Chlorocebus sabaeus SMARCB1 – SWI/SNF-related matrix-associated actin-dependent regulator of chromatin subfamily B member 1 [A0A0D9RFV1]

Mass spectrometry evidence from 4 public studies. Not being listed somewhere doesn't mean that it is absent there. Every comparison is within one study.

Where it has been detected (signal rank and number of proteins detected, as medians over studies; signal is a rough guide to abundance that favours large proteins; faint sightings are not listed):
COS-7 cells  #1300 of 7900 (1 study)
Vero E6 cells (Chlorocebus sabaeus with Severe acute respiratory syndrome coronavirus 2)  #2600 of 4400 (3 studies, 2500 to 3600)
Vero E6 cells  #2800 of 5100 (2 studies, 2000 to 3700)